== Cer 18:0;O3/21:0 ==

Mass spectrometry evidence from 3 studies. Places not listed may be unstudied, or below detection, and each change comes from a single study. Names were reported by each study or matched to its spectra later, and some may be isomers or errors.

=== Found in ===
* skeletal muscle (Danio rerio) — 1 study
* ear skin (Mus musculus) — 1 study

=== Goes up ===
* plasma of female mice with experimental autoimmune encephalomyelitis | lauric acid-rich diet vs normal chow, both with vehicle | 1.8-fold (n=9)